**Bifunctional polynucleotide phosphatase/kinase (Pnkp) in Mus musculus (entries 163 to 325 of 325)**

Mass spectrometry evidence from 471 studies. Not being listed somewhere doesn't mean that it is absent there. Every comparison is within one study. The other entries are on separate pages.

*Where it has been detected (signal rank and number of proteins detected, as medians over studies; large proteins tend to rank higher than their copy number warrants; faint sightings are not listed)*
* forebrain excitatory neurons | no. 2500 of 4700 (1 study)
* NIH-3T3 cells | no. 2500 of 4900 (7 studies, 1800 to 4300)
* lung fibroblasts | no. 3100 of 7100 (1 study)
* stomach | no. 3200 of 7700 (3 studies, 2700 to 3500)
* diaphragm | no. 2900 of 6100 (1 study)
* neural stem cells | no. 2300 of 4000 (3 studies, 2100 to 3300)
* C2C12 myotubes | no. 2700 of 5400 (2 studies, 2500 to 2900)
* small intestine | no. 2900 of 6000 (2 studies, 2500 to 3300)
* gastruloids | no. 2600 of 5000 (1 study)
* embryo | no. 2900 of 5700 (1 study)
* muscle | no. 2300 of 3500 (1 study)
* CLU177 cells | no. 2400 of 4100 (1 study)
* fibroblasts | no. 3100 of 6400 (2 studies, 3000 to 3200)
* embryonic stem cells | no. 2800 of 5300 (20 studies, middle half 2400 to 2900)
* skeletal muscle | no. 2300 of 3700 (5 studies, 1200 to 4500)
* tenocytes | no. 3000 of 6200 (1 study)
* Neuro-2a cells | no. 3200 of 6900 (3 studies, 2200 to 4000)
* liver sinusoidal endothelial cells | no. 3100 of 6500 (1 study)
* astrocytes | no. 3200 of 6800 (2 studies, 2700 to 3700)
* colon epithelial cells | no. 3200 of 6800 (3 studies, 2100 to 3400)
* cecum | no. 2500 of 4200 (1 study)
* somites | no. 3400 of 7500 (1 study)
* heart left ventricle | no. 2800 of 5100 (1 study)
* pancreatic islets | no. 3300 of 7200 (4 studies, 3100 to 3700)
* sciatic nerve | no. 3200 of 6700 (4 studies, 1800 to 3600)
* cardiomyocytes | no. 3000 of 5800 (2 studies, 2500 to 3600)
* proximal colon | no. 3100 of 5900 (1 study)
* CGR8 cells | no. 3100 of 6000 (1 study)
* Hoxb8-derived macrophages | no. 2700 of 4300 (1 study)
* right atrium | no. 3000 of 5500 (2 studies, 2700 to 3400)
* distal colon | no. 3200 of 6000 (1 study)
* epididymal white adipose tissue | no. 3200 of 6200 (3 studies, 3000 to 4700)
* kidney | no. 3200 of 5900 (14 studies, middle half 2900 to 3700)
* posterior presomitic mesoderm | no. 3500 of 7400 (1 study)
* intestinal organoids | no. 3000 of 5300 (2 studies, 2800 to 3300)
* brown adipose tissue | no. 3200 of 6000 (4 studies, 2700 to 3800)
* anterior presomitic mesoderm | no. 3600 of 7500 (1 study)
* Paneth cells (Mus musculus with Salmonella enterica) | no. 2800 of 4600 (1 study)
* hippocampus | no. 3600 of 7200 (4 studies, 2600 to 5300)
* colon | no. 2600 of 3900 (7 studies, 1900 to 3200)
* head | no. 3200 of 5800 (1 study)
* soleus muscle | no. 3000 of 5000 (3 studies, 2800 to 3500)
* ileum | no. 3300 of 6100 (1 study)
* primary hepatocytes | no. 3000 of 4900 (2 studies, 2800 to 3200)
* left atrium | no. 3100 of 5300 (2 studies, 2700 to 3400)
* ML-1 cells | no. 3500 of 7000 (1 study)
* pericytes | no. 3000 of 5000 (1 study)
* embryonic cerebral cortex | no. 3400 of 6200 (2 studies, 3200 to 3500)
* intestine | no. 3400 of 6000 (4 studies, 1000 to 5000)
* Paneth cells | no. 2900 of 4600 (1 study)
* lung adenocarcinoma cells | no. 3200 of 5500 (1 study)
* small intestine epithelium | no. 2900 of 4200 (2 studies, 2500 to 3200)
* MIN6 cells | no. 3300 of 5600 (2 studies, 1800 to 4800)
* adipose tissue | no. 3600 of 6500 (1 study)
* left ventricle | no. 3100 of 5000 (2 studies, 2900 to 3400)
* nucleus accumbens | no. 3300 of 5400 (1 study)
* subcutaneous white adipose tissue | no. 3500 of 6100 (3 studies, 2600 to 3800)
* aorta | no. 3100 of 4800 (1 study)
* right ventricle | no. 3200 of 4900 (2 studies, 3000 to 3400)
* striatum | no. 3800 of 7000 (2 studies, 3600 to 4100)
* quadriceps muscle | no. 3200 of 4700 (2 studies, 2700 to 3600)
* mast cells | no. 3700 of 6600 (1 study)
* cerebral cortex | no. 3900 of 6900 (4 studies, 2800 to 4500)
* MH22a cells | no. 3700 of 6300 (1 study)
* cortical neurons (Mus musculus with West Nile virus) | no. 3300 of 4800 (1 study)
* pancreatic epithelial cells | no. 3400 of 5400 (1 study)
* kidney tubules | no. 3700 of 6100 (2 studies, 3200 to 4200)
* cardiac outflow tract | no. 3900 of 6200 (1 study)
* spinal cord stem cell cultures | no. 3400 of 4900 (1 study)
* mammary xenograft tumor (Homo sapiens with Mus musculus) | no. 4400 of 8100 (1 study)
* brain | no. 4300 of 7700 (8 studies, middle half 4100 to 4800)
* cerebellum | no. 4000 of 6500 (4 studies, 2900 to 4100)
* spinal cord | no. 4200 of 6900 (1 study)
* hippocampal neurons | no. 4400 of 7300 (2 studies, 4200 to 4500)
* E0771 cells | no. 4000 of 6000 (1 study)
* thalamus | no. 5000 of 8800 (1 study)
* hypothalamus | no. 4500 of 6700 (2 studies, 4200 to 4800)

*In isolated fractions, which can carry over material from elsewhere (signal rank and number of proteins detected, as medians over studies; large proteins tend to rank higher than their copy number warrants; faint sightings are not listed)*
* bone marrow neutrophils, neutrophil extracellular traps | no. 170 of 4600 (1 study)
* embryonic fibroblasts, chromatin gradient fraction 4 | no. 130 of 1900 (1 study)
* bone marrow neutrophils, neutrophil extracellular traps (Mus musculus with SFTS virus) | no. 250 of 4200 (1 study)
* embryonic stem cells, nuclear extract | no. 480 of 3800 (1 study)
* liver, pericentric heterochromatin | no. 390 of 2100 (1 study)
* liver, nucleus | no. 540 of 2800 (1 study)
* pachytene/diplotene/diakinesis spermatocytes, chromatin | no. 540 of 2000 (1 study)
* J774 macrophages, light membranes | no. 750 of 3100 (1 study)
* embryonic stem cells, nucleus | no. 1100 of 5400 (2 studies, 850 to 1300)
* lung, nuclear extract | no. 1400 of 7400 (1 study)
* brain microvessels, microvascular fragments | no. 1500 of 9100 (1 study)
* liver, nuclear extract | no. 1300 of 6500 (1 study)
* embryonic stem cells, chromatin | no. 1300 of 6100 (2 studies, 950 to 1700)
* kidney, nuclear extract | no. 1500 of 7200 (1 study)
* early differentiated embryonic stem cells, chromatin | no. 1200 of 4200 (1 study)
* stem cells, chromatin | no. 1200 of 4600 (1 study)
* heart left ventricle, soluble fraction | no. 1700 of 5500 (1 study)
* bone marrow, cytoplasm | no. 1900 of 7300 (1 study)
* bone marrow, membranes | no. 2200 of 8500 (1 study)

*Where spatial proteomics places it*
* nucleus, including nuclear pore complex | cortical neurons
* nuclear chromatin | E14TG2a cells
* chromatin | E14TG2a cells

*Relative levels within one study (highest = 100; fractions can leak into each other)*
* mesangial cells 100, glomerular endothelial cells 72, podocytes 34
* spleen 100, thymus 28
* blastocyst 100, morula 28, 8-cell embryo 21, late 1-cell embryo 14, down to 4-cell embryo 12
* liver pericentric heterochromatin 100, liver nucleus 45, brain pericentric heterochromatin 21, brain nucleus 12
* microglia 100, cultured microglia 29, BV-2 cells 13
* bone marrow 100, spleen 35, lung 32, liver 30, down to brain 11
* paw skin 100, dorsal root ganglion 35, sciatic nerve 19, dorsal spinal cord 7
* fractions of neural stem cells: nucleus 100, whole 32, cytosol 31
* fractions of 4T1 cells: small extracellular vesicles 100, large extracellular vesicles 44, blebbisomes 25, 2800 g pellet 24, down to motile vesicles 17

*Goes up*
* 8-cell embryo vs 4-cell embryo [mouse oocytes and preimplantation embryos]: 1.6-fold (n=3)
* blastocyst vs full-grown oocyte [blastocysts from C57BL/6J female x PWK/PhJ male mice, cultured in vitro from 8-cell embryos vs full-grown oocytes of C57BL/6J female mice]: quantified only in Blastocyst (n=2)
* LPS (48 h) vs unchallenged, wild type mice [bronchoalveolar lavage fluid of mice]: 4.8-fold
* C. rodentium-attached vs non-attached cells, wild-type infection at 6 dpi [EpCAM+ colonic epithelial cells sorted from distal colon of C57BL/6 mice]: 1.4-fold (n=3)
* C. rodentium-attached vs non-attached cells, CRM12 infection at 6 dpi [EpCAM+ colonic epithelial cells sorted from distal colon of C57BL/6 mice]: 1.3-fold (n=3)
* day 4 neutrophils vs day 0 progenitors, control cells [neutrophils differentiated from mouse Hoxb8 cells for 4 days vs mouse Hoxb8 cell-derived progenitors, before differentiation]: 6.2-fold (n=3)
* APP NL-G-F knock-in vs wild type, 12 months old [CD11b-positive microglia isolated from cerebrum of mice]: 1.5-fold (n=3)
* 4F mini-oocytes (day 21) vs in vivo fully grown oocytes [oocyte-like cells (mini-oocytes) induced in culture from mouse embryonic stem cells vs fully grown oocytes collected from ovaries of mice]: 2.2-fold (n=3)
* 8F mini-oocytes (day 21) vs in vivo fully grown oocytes [oocyte-like cells (mini-oocytes) induced in culture from mouse embryonic stem cells vs fully grown oocytes collected from ovaries of mice]: 2.3-fold (n=3)
* monocytic MDSC vs TAM [purified monocytic myeloid-derived suppressor cells differentiated ex vivo from bone marrow of C57BL/6 mice vs ex vivo differentiated bone marrow-derived myeloid cells of C57BL/6 mice cultured in B16F0-MCSF conditioned medium]: 4.2-fold (n=3)
* 24 h 2D culture of primary hepatocytes vs whole liver [primary hepatocytes isolated from liver of adult male C57BL/6NTac mice and 2D-cultured vs liver of adult male C57BL/6NTac mice]: 1.9-fold (n=8)

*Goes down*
* LPS + IL-4 stimulation vs naive [primary B cells from mouse lymph nodes, activated in culture]: 2.7-fold (n=3)
* activated vs naive [primary B cells from mouse lymph nodes]: 1.9-fold (n=3)
* LPS and IL-4 (24 h) vs naive [CD19+ B cells sorted from lymph nodes of adult C57BL/6 mice]: 1.8-fold (n=3)
* anti-CD40 (40 h) vs naive [B cells purified from lymph nodes of adult C57BL/6 mice]: 1.8-fold (n=3)
* anti-CD40 + IL-4 (40 h) vs naive [B cells purified from lymph nodes of adult C57BL/6 mice]: 3.9-fold (n=3)
* anti-IgM (40 h) vs naive [B cells purified from lymph nodes of adult C57BL/6 mice]: 3.4-fold (n=3)
* anti-IgM + anti-CD40 (40 h) vs naive [B cells purified from lymph nodes of adult C57BL/6 mice]: 4.1-fold (n=3); this study has 2 more such comparisons
* Compound 27 Elovl1 inhibitor (5 days) vs vehicle [cytoplasmic fraction of bone marrow cells from INR leukemic mice co-cultured with bone marrow endothelial cells]: 1.7-fold (n=3)
* LPS (24 h) vs untreated, wild type [bone marrow-derived macrophages from mice]: 3.5-fold (n=3)
* CD3/CD28 activation for 48 h vs non-stimulated, empty vector [primary CD4+ T cells from mice transduced with an empty vector]: 1.6-fold (n=4)
* CD3/CD28 stimulation for 48 h vs not stimulated, Foxk1 knockout [CD8+ T cells from wild-type mice]: 2.8-fold (n=4)
* 48 h vs 0 h [mouse embryonic stem cell-derived gastruloids]: 1.7-fold (n=3)
* high-fat diet-induced obesity vs chow-fed control [inguinal white adipose tissue of adult male C57BL/6J mice]: 1.6-fold (n=5)
* AML1-ETO-driven vs MLL-AF9-driven leukemia [leukemia stem cell-enriched GFP+Kit+ bone marrow cells from mice transplanted with LSK cells transduced with an oncogene]: 3-fold (n=4)
* osmotic stress (sucrose 450 mosm/L, 24 h) vs control medium, both Bpgm knockdown [mouse embryonic fibroblast (MEF) cells]: 1.7-fold (n=5)
* 24 h activation with anti-CD3/CD28 vs resting, young mice [naive CD4+ T cells purified from spleens of mice]: 1.7-fold (n=3)
* valinomycin vs vehicle [mouse NIH-3T3 fibroblasts]: 3.4-fold (n=3)
* activated (CD11a-positive) vs control (CD11a-negative) CD4+ T cells, in wild-type mice [flow-sorted splenic CD4+ T cells from Plasmodium chabaudi-infected mice at day 6 of infection]: 1.7-fold (n=3)
* activated (CD11a-positive) vs control (CD11a-negative) CD4+ T cells, in P2rx7 knockout mice [flow-sorted splenic CD4+ T cells from Plasmodium chabaudi-infected mice at day 6 of infection]: 2.3-fold (n=3)
* Mov10l1 conditional knockout vs littermate control [testes of adult mice]: 1.5-fold (n=5)

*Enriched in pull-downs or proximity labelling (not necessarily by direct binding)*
* HA-IKZF1 wild-type pull-down vs control cells pull-down [anti-HA pull-downs from mouse B3 pre-B cells]: 15-fold (n=3)
* EdU pulse vs DMSO control, harvested immediately [streptavidin pull-downs of EdU-labelled DNA-bound proteins from murine polyomavirus-infected C57 mouse embryonic fibroblasts]: quantified only in Pulse EdU (n=5)
* Mta2-GFP pull-down vs untagged control pull-down, both after Mbd3 deletion [anti-GFP pull-downs from nuclear extracts of mouse E14 embryonic stem cells]: quantified only in Mta2 bait Mbd3 deleted (n=3, technical repeats)
* TRIB3-tGFP pull-down vs tGFP alone [TurboGFP-Trap pull-downs from mouse IBA brown pre-adipocyte cells with doxycycline-inducible tGFP constructs]: 2-fold (n=3)

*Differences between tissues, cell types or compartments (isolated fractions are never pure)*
* MoVes vs small EVs [extracellular vesicles from mouse 4T1 breast cancer cells]: 5.1-fold lower (n=3)
* isolated brain endothelial cells vs full brain tissue [Mus musculus]: 4.8-fold higher (n=4)
* GFP-positive interneurons vs GFP-negative cells, both from sham mice [Mus musculus]: 3.8-fold higher (n=6)
* GFP-positive interneurons vs GFP-negative cells, both sham [Mus musculus]: 2.2-fold lower (n=6)
* dorsal spinal cord vs dorsal root ganglia [Mus musculus]: 4.6-fold lower (n=6)
* kidney vs brain [Mus musculus]: 1.5-fold higher (n=2)
* abscess vs cortex, 4 days post infection [Mus musculus]: quantified only in Abscess 4 dpi (n=3)
* liver vs brain [Mus musculus]: 1.7-fold higher (n=2)
* nucleus vs whole cell input [mouse neural stem cells]: 3.1-fold higher (n=4)
* nucleus vs cytosol [mouse neural stem cells]: 3.2-fold higher (n=4)
* podocytes vs endothelial cells [Mus musculus]: 2-fold lower (n=5)
* TIS vs parental cell lysate [Mus musculus T-cell blasts]: quantified only in CD4 T cells (n=3)
* exosomes vs parental cell lysate [Mus musculus T-cell blasts]: 4.2-fold lower (n=3)
* TIS vs parental cell lysate [Mus musculus T-cell blasts]: 3.5-fold lower (n=3)
* exosomes vs parental cell lysate [Mus musculus T-cell blasts]: 5.8-fold lower (n=3)
* thymus vs spleen [Mus musculus]: 4.1-fold lower (n=3)

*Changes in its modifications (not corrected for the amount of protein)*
* S114 phosphorylation (Q9JLV6): HBSS starvation (1 h) vs fed DMEM, in ULK1-re-expressing cells [ULK1/ULK2 double knockout mouse embryonic fibroblasts]: 1.8-fold higher (n=5)
* S143 phosphorylation (Q9JLV6): long-acting glucagon analogue vs vehicle, chow diet [liver of mice]: 4.1-fold higher (n=4)
* T122 phosphorylation (Q9JLV6): 4OHT induction of cRAF-ErT2 (2 h) vs non-induced, both with DMSO [Erk1-knockout, Erk2-null mouse embryonic stem cells expressing analogue-sensitive Erk2 Q103A and inducible cRAF-ErT2]: 1.9-fold higher (n=3)
* T122 phosphorylation (Q9JLV6): 1-NM-PP1 vs DMSO pretreatment, both with 4OHT induction [Erk1-knockout, Erk2-null mouse embryonic stem cells expressing analogue-sensitive Erk2 Q103A and inducible cRAF-ErT2]: 1.7-fold lower (n=3)